# fadR, Fatty acid metabolism regulator protein in Proteus mirabilis

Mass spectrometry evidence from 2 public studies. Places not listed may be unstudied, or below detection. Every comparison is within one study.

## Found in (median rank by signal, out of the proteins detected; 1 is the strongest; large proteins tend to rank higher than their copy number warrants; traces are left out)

  cultured cells; #520 of 1700 (1 study)
  biofilm (Proteus mirabilis with Escherichia coli); #1200 of 5300 (1 study)
  biofilm (Proteus mirabilis with Enterococcus faecalis); #1300 of 5000 (1 study)
  biofilm (Proteus mirabilis with Escherichia coli with Enterococcus faecalis); #1500 of 5700 (1 study)